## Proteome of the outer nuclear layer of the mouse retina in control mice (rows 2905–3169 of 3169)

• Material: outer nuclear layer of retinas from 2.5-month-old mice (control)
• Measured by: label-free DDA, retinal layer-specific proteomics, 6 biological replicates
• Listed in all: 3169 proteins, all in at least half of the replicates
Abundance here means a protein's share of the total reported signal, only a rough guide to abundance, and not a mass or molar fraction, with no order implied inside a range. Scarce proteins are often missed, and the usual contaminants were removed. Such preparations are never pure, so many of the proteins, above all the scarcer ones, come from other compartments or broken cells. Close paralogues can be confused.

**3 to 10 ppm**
Symbol	Accession	Description
Cfl2	P45591	Cofilin-2
Eif4g3	Q80XI3	Eukaryotic translation initiation factor 4 gamma 3
Nudt14	Q9D142	Uridine diphosphate glucose pyrophosphatase NUDT14
Pdcd5	P56812	Programmed cell death protein 5
Pls1	Q3V0K9	Plastin-1
Rab3gap2	Q8BMG7	Rab3 GTPase-activating protein non-catalytic subunit
Stt3a	P46978	Dolichyl-diphosphooligosaccharide--protein glycosyltransferase subunit STT3A
Use1	Q9CQ56	Vesicle transport protein USE1
Zbtb8os	Q505B7	Protein archease

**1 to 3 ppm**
Gene	Protein id	Name
Aatf	Q9JKX4	Protein AATF
Abhd11	Q8K4F5	sn-1-specific diacylglycerol lipase ABHD11
Acad10	Q8K370	Acyl-CoA dehydrogenase family member 10
Actr8	Q8R2S9	Actin-related protein 8
Adgrv1	Q8VHN7	Adhesion G-protein coupled receptor V1
Afg1l	Q3V384	AFG1-like ATPase
Ahi1	Q8K3E5	Jouberin
Ak2	Q9WTP6	Adenylate kinase 2, mitochondrial
Akt2	Q60823	RAC-beta serine/threonine-protein kinase
Alg11	Q3TZM9	GDP-Man:Man(3)GlcNAc(2)-PP-Dol alpha-1,2-mannosyltransferase
Als2	Q920R0	Alsin
Ankfy1	Q810B6	Rabankyrin-5
Anxa2	P07356	Annexin A2
Ap3s2	Q8BSZ2	AP-3 complex subunit sigma-2
Apobec2	Q9WV35	C->U-editing enzyme APOBEC-2
Arhgap1	Q5FWK3	Rho GTPase-activating protein 1
Arhgap26	Q6ZQ82	Rho GTPase-activating protein 26
Arhgap32	Q811P8	Rho GTPase-activating protein 32
Arid2	E9Q7E2	AT-rich interactive domain-containing protein 2
Atad3a	Q925I1	ATPase family AAA domain-containing protein 3A
B9d1	Q9R1S0	B9 domain-containing protein 1
Bod1l	E9Q6J5	Biorientation of chromosomes in cell division protein 1-like 1
Bola1	Q9D8S9	BolA-like protein 1
Brsk2	Q69Z98	Serine/threonine-protein kinase BRSK2
Cactin	Q9CS00	Splicing factor Cactin
Cask	O70589	Peripheral plasma membrane protein CASK
Ccs	Q9WU84	Copper chaperone for superoxide dismutase
Cdc42ep4	Q9JM96	Cdc42 effector protein 4
Cep120	Q7TSG1	Centrosomal protein of 120 kDa
Cetn3	O35648	Centrin-3
Clybl	Q8R4N0	Citramalyl-CoA lyase, mitochondrial
Coasy	Q9DBL7	Bifunctional coenzyme A synthase
Coro7	Q9D2V7	Coronin-7
Crygb	P04344	Gamma-crystallin B
Crygs	O35486	Gamma-crystallin S
Ctps1	P70698	CTP synthase 1
Cyfip2	Q5SQX6	Cytoplasmic FMR1-interacting protein 2
Dad1	P61804	Dolichyl-diphosphooligosaccharide--protein glycosyltransferase subunit DAD1
Dap3	Q9ER88	Small ribosomal subunit protein mS29
Ddx41	Q91VN6	Probable ATP-dependent RNA helicase DDX41
Dhps	Q3TXU5	Deoxyhypusine synthase
Dnajc10	Q9DC23	DnaJ homolog subfamily C member 10
Dnajc24	Q91ZF0	DnaJ homolog subfamily C member 24
Dpp9	Q8BVG4	Dipeptidyl peptidase 9
Dyrk1a	Q61214	Dual specificity tyrosine-phosphorylation-regulated kinase 1A
Ech1	O35459	Delta(3,5)-Delta(2,4)-dienoyl-CoA isomerase, mitochondrial
Ecpas	Q6PDI5	Proteasome adapter and scaffold protein ECM29
Eipr1	Q8K0G5	EARP and GARP complex-interacting protein 1
Eloa	Q8CB77	Elongin-A
Emc4	Q9CZX9	ER membrane protein complex subunit 4
Emg1	O35130	Ribosomal RNA small subunit methyltransferase NEP1
Enah	Q03173	Protein enabled homolog
Endog	O08600	Endonuclease G, mitochondrial
Epha4	Q03137	Ephrin type-A receptor 4
Fabp12	Q9DAK4	Fatty acid-binding protein 12
Fabp7	P51880	Fatty acid-binding protein, brain
Fah	P35505	Fumarylacetoacetase
Fam107b	Q3TGF2	Protein FAM107B
Fam136a	Q9CR98	Protein FAM136A
Fam161a	Q8QZV6	Protein FAM161A
Fam204a	Q8C6C7	Protein FAM204A
Fech	P22315	Ferrochelatase, mitochondrial
Fntb	Q8K2I1	Protein farnesyltransferase subunit beta
Galnt7	Q80VA0	N-acetylgalactosaminyltransferase 7
Gatad2b	Q8VHR5	Transcriptional repressor p66-beta
Gfap	P03995	Glial fibrillary acidic protein
Gigyf2	Q6Y7W8	GRB10-interacting GYF protein 2
Golga3	P55937	Golgin subfamily A member 3
Gpaa1	Q9WTK3	GPI-anchor transamidase component GPAA1
Gstz1	Q9WVL0	Maleylacetoacetate isomerase
H2-K1	P01902	H-2 class I histocompatibility antigen, K-D alpha chain
Hbs1l	Q69ZS7	HBS1-like protein
Heatr5b	Q8C547	HEAT repeat-containing protein 5B
Hectd1	Q69ZR2	E3 ubiquitin-protein ligase HECTD1
Hs2st1	Q8R3H7	Heparan sulfate 2-O-sulfotransferase 1
Idi1	P58044	Isopentenyl-diphosphate Delta-isomerase 1
Ift25	Q9D6H2	Intraflagellar transport protein 25 homolog
Irf3	P70671	Interferon regulatory factor 3
Isoc2a	P85094	Isochorismatase domain-containing protein 2A
Jpt1	P97825	Jupiter microtubule associated homolog 1
Kdm5b	Q80Y84	Lysine-specific demethylase 5B
Klc3	Q91W40	Kinesin light chain 3
Kpna1	Q60960	Importin subunit alpha-5
Larp1	Q6ZQ58	La-related protein 1
Larp4	Q8BWW4	La-related protein 4
Mad1l1	Q9WTX8	Mitotic spindle assembly checkpoint protein MAD1
Mbd1	Q9Z2E2	Methyl-CpG-binding domain protein 1
Mcee	Q9D1I5	Methylmalonyl-CoA epimerase, mitochondrial
Micu1	Q8VCX5	Calcium uptake protein 1, mitochondrial
Mindy1	Q76LS9	Ubiquitin carboxyl-terminal hydrolase MINDY-1
Morf4l1	P60762	Mortality factor 4-like protein 1
Mrpl37	Q921S7	Large ribosomal subunit protein mL37
Mthfs	Q9D110	5-formyltetrahydrofolate cyclo-ligase
Mtx1	P47802	Metaxin-1
Mvb12a	Q78HU3	Multivesicular body subunit 12A
Myo1d	Q5SYD0	Unconventional myosin-Id
Myt1	Q8CFC2	Myelin transcription factor 1
Naa50	Q6PGB6	N-alpha-acetyltransferase 50
Ndufa2	Q9CQ75	NADH dehydrogenase [ubiquinone] 1 alpha subcomplex subunit 2
Ndufa7	Q9Z1P6	NADH dehydrogenase [ubiquinone] 1 alpha subcomplex subunit 7
Nfrkb	Q6PIJ4	Nuclear factor related to kappa-B-binding protein
Nfs1	Q9Z1J3	Cysteine desulfurase
Nnt	Q61941	NAD(P) transhydrogenase, mitochondrial
Nphp1	Q9QY53	Nephrocystin-1
Nsrp1	Q5NCR9	Nuclear speckle splicing regulatory protein 1
Nt5m	Q8VCE6	5'(3')-deoxyribonucleotidase, mitochondrial
Nvl	Q9DBY8	Nuclear valosin-containing protein-like
Nxnl1	Q8VC33	Nucleoredoxin-like protein 1
Ociad1	Q9CRD0	OCIA domain-containing protein 1
Oscp1	Q8BHW2	Protein OSCP1
Pacs2	Q3V3Q7	Phosphofurin acidic cluster sorting protein 2
Pdcd6ip	Q9WU78	Programmed cell death 6-interacting protein
Pdk1	Q8BFP9	[Pyruvate dehydrogenase (acetyl-transferring)] kinase isozyme 1, mitochondrial
Pik3r1	P26450	Phosphatidylinositol 3-kinase regulatory subunit alpha
Pik3r4	Q8VD65	Phosphoinositide 3-kinase regulatory subunit 4
Pip4k2a	O70172	Phosphatidylinositol 5-phosphate 4-kinase type-2 alpha
Pip5k1c	O70161	Phosphatidylinositol 4-phosphate 5-kinase type-1 gamma
Poldip2	Q91VA6	Polymerase delta-interacting protein 2
Polg2	Q9QZM2	DNA polymerase subunit gamma-2
Ppp1r3g	Q9CW07	Protein phosphatase 1 regulatory subunit 3G
Ppp1r9b	Q6R891	Neurabin-2
Prkg1	P0C605	cGMP-dependent protein kinase 1
Prrc2a	Q7TSC1	Protein PRRC2A
Prune1	Q8BIW1	Exopolyphosphatase PRUNE1
Psme1	P97371	Proteasome activator complex subunit 1
Psmf1	Q8BHL8	Proteasome inhibitor PI31 subunit
Ptbp3	Q8BHD7	Polypyrimidine tract-binding protein 3
Ptcd3	Q14C51	Small ribosomal subunit protein mS39
Ptpmt1	Q66GT5	Phosphatidylglycerophosphatase and protein-tyrosine phosphatase 1
Ptprd	Q64487	Receptor-type tyrosine-protein phosphatase delta
Pum1	Q80U78	Pumilio homolog 1
Pum3	Q8BKS9	Pumilio homolog 3
Pym1	Q8CHP5	Partner of Y14 and mago
Q8K039	Q8K039	Uncharacterized protein KIAA1143 homolog
Rab4b	Q91ZR1	Ras-related protein Rab-4B
Rabgef1	Q9JM13	Rab5 GDP/GTP exchange factor
Rd3	Q8BRE0	Protein RD3
Retreg2	Q6NS82	Reticulophagy regulator 2
Rftn2	Q8CHX7	Raftlin-2
Rfx1	P48377	MHC class II regulatory factor RFX1
Rnf14	Q9JI90	E3 ubiquitin-protein ligase RNF14
Rock2	P70336	Rho-associated protein kinase 2
Rpf1	Q7TND5	Ribosome production factor 1
Rps19bp1	Q8C6B9	Active regulator of SIRT1
Rwdd4	Q9CPR1	RWD domain-containing protein 4
Sec22a	Q8BH47	Vesicle-trafficking protein SEC22a
Septin9	Q80UG5	Septin-9
Setd1a	E9PYH6	Histone-lysine N-methyltransferase SETD1A
Sfswap	Q3USH5	Splicing factor, suppressor of white-apricot homolog
Sh3glb2	Q8R3V5	Endophilin-B2
Sh3pxd2b	A2AAY5	SH3 and PX domain-containing protein 2B
Sirt1	Q923E4	NAD-dependent protein deacetylase sirtuin-1
Slc25a20	Q9Z2Z6	Mitochondrial carnitine/acylcarnitine carrier protein
Slc2a3	P32037	Solute carrier family 2, facilitated glucose transporter member 3
Smarcd1	Q61466	SWI/SNF-related matrix-associated actin-dependent regulator of chromatin subfamily D member 1
Sncg	Q9Z0F7	Gamma-synuclein
Snf8	Q9CZ28	Vacuolar-sorting protein SNF8
Sntb1	Q99L88	Beta-1-syntrophin
Sorbs1	Q62417	Sorbin and SH3 domain-containing protein 1
Spata7	Q80VP2	Spermatogenesis-associated protein 7 homolog
Spryd4	Q91WK1	SPRY domain-containing protein 4
Stom	P54116	Stomatin
Suz12	Q80U70	Polycomb protein Suz12
Syn1	O88935	Synapsin-1
Taok1	Q5F2E8	Serine/threonine-protein kinase TAO1
Tctn2	Q2MV57	Tectonic-2
Thap12	Q9CUX1	52 kDa repressor of the inhibitor of the protein kinase
Timm22	Q9CQ85	Mitochondrial import inner membrane translocase subunit Tim22
Tmem11	Q8BK08	Transmembrane protein 11, mitochondrial
Tmem160	Q9D938	Transmembrane protein 160
Tomm6	Q9CQN3	Mitochondrial import receptor subunit TOM6 homolog
Trmt112	Q9DCG9	Multifunctional methyltransferase subunit TRM112-like protein
Tubgcp3	P58854	Gamma-tubulin complex component 3
Ube4b	Q9ES00	Ubiquitin conjugation factor E4 B
Ubl3	Q9Z2M6	Ubiquitin-like protein 3
Ubqln4	Q99NB8	Ubiquilin-4
Ufm1	P61961	Ubiquitin-fold modifier 1
Usf1	Q61069	Upstream stimulatory factor 1
Vbp1	P61759	Prefoldin subunit 3
Vps16	Q920Q4	Vacuolar protein sorting-associated protein 16 homolog
Vps33a	Q9D2N9	Vacuolar protein sorting-associated protein 33A
Vps37a	Q8CHS8	Vacuolar protein sorting-associated protein 37A
Vps51	Q3UVL4	Vacuolar protein sorting-associated protein 51 homolog
Vwa5a	Q99KC8	von Willebrand factor A domain-containing protein 5A
Vwa8	Q8CC88	von Willebrand factor A domain-containing protein 8
Wdr33	Q8K4P0	pre-mRNA 3' end processing protein WDR33
Wdr6	Q99ME2	tRNA (34-2'-O)-methyltransferase regulator WDR6
Wdtc1	Q80ZK9	WD and tetratricopeptide repeats protein 1
Wwc2	Q6NXJ0	Protein WWC2
Xiap	Q60989	E3 ubiquitin-protein ligase XIAP
Yipf3	Q3UDR8	Protein YIPF3
Yme1l1	O88967	ATP-dependent zinc metalloprotease YME1L1
Zbtb14	Q08376	Zinc finger and BTB domain-containing protein 14
Zbtb4	Q5F293	Zinc finger and BTB domain-containing protein 4
Znf148	Q61624	Zinc finger protein 148

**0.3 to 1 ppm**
Gene name	Protein id	Name
Adck1	Q9D0L4	AarF domain-containing protein kinase 1
Afg2a	Q3UMC0	ATPase family gene 2 protein homolog A
Akap1	O08715	A-kinase anchor protein 1, mitochondrial
Anks1a	P59672	Ankyrin repeat and SAM domain-containing protein 1A
Arid4a	F8VPQ2	AT-rich interactive domain-containing protein 4A
Arl13b	Q640N2	ADP-ribosylation factor-like protein 13B
Atxn10	P28658	Ataxin-10
Cars2	Q8BYM8	Probable cysteine--tRNA ligase, mitochondrial
Cavin1	O54724	Caveolae-associated protein 1
Ccdc127	Q3TC33	Coiled-coil domain-containing protein 127
Cep68	Q8C0D9	Centrosomal protein of 68 kDa
Cnga3	Q9JJZ8	Cyclic nucleotide-gated channel alpha-3
Comtd1	Q8BIG7	Catechol O-methyltransferase domain-containing protein 1
Coq8a	Q60936	Atypical kinase COQ8A, mitochondrial
Cstf2	Q8BIQ5	Cleavage stimulation factor subunit 2
Cyfip1	Q7TMB8	Cytoplasmic FMR1-interacting protein 1
Eapp	Q5BU09	E2F-associated phosphoprotein
Fgf2	P15655	Fibroblast growth factor 2
Gap43	P06837	Neuromodulin
Grsf1	Q8C5Q4	G-rich sequence factor 1
Gucy1b1	O54865	Guanylate cyclase soluble subunit beta-1
Hax1	O35387	HCLS1-associated protein X-1
Hdhd5	Q91WM2	Haloacid dehalogenase-like hydrolase domain-containing 5
Hint3	Q9CPS6	Adenosine 5'-monophosphoramidase HINT3
Ift57	Q8BXG3	Intraflagellar transport protein 57 homolog
Lama3	Q61789	Laminin subunit alpha-3
Mcat	Q8R3F5	Malonyl-CoA-acyl carrier protein transacylase, mitochondrial
Mlycd	Q99J39	Malonyl-CoA decarboxylase, mitochondrial
Mrpl3	Q99N95	Large ribosomal subunit protein uL3m
Mrpl4	Q9DCU6	Large ribosomal subunit protein uL4m
Mrpl41	Q9CQN7	Large ribosomal subunit protein mL41
Mrps2	Q924T2	Small ribosomal subunit protein uS2m
Mrps34	Q9JIK9	Small ribosomal subunit protein mS34
Mtnd1	P03888	NADH-ubiquinone oxidoreductase chain 1
Nebl	Q9DC07	LIM zinc-binding domain-containing Nebulette
Nop10	Q9CQS2	H/ACA ribonucleoprotein complex subunit 3
Nudt4	Q8R2U6	Diphosphoinositol polyphosphate phosphohydrolase 2
Pars2	Q8CFI5	Probable proline--tRNA ligase, mitochondrial
Pcdh15	Q99PJ1	Protocadherin-15
Plekhb2	Q9QZC7	Pleckstrin homology domain-containing family B member 2
Pnpt1	Q8K1R3	Polyribonucleotide nucleotidyltransferase 1, mitochondrial
Ppif	Q99KR7	Peptidyl-prolyl cis-trans isomerase F, mitochondrial
Ptp4a2	O70274	Protein tyrosine phosphatase type IVA 2
Rab4a	P56371	Ras-related protein Rab-4A
Rhpn1	Q61085	Rhophilin-1
Sars2	Q9JJL8	Serine--tRNA ligase, mitochondrial
Sco1	Q5SUC9	Protein SCO1 homolog, mitochondrial
Sdhc	Q9CZB0	Succinate dehydrogenase cytochrome b560 subunit, mitochondrial
Sirt3	Q8R104	NAD-dependent protein deacetylase sirtuin-3
Slc6a20a	Q8VDB9	Sodium- and chloride-dependent transporter XTRP3A
Tars2	Q3UQ84	Threonine--tRNA ligase, mitochondrial
Timm23	Q9WTQ8	Mitochondrial import inner membrane translocase subunit Tim23
Tmem143	Q8VD26	Transmembrane protein 143
Tmem256	Q5F285	Transmembrane protein 256
Ttc5	Q99LG4	Tetratricopeptide repeat protein 5
Tubgcp2	Q921G8	Gamma-tubulin complex component 2
Ush2A	Q2QI47	Usherin
Whrn	Q80VW5	Whirlin
Znf516	Q7TSH3	Zinc finger protein 516

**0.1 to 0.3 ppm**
Gene	Accession	Protein
Acot9	Q9R0X4	Acyl-coenzyme A thioesterase 9, mitochondrial
Hccs	P53702	Holocytochrome c-type synthase